== CCR4-NOT transcription complex subunit 9 (CNOT9) in Chlorocebus sabaeus ==

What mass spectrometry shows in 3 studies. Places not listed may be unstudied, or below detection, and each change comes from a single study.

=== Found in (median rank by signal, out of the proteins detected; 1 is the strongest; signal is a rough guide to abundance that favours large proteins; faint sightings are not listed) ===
COS-7 cells [no. 2600 of 7900 (1 study)]
Vero E6 cells [no. 2700 of 6100 (1 study)]
Vero E6 cells (Chlorocebus sabaeus with Severe acute respiratory syndrome coronavirus 2) [no. 2500 of 5300 (2 studies, 2400 to 2700)]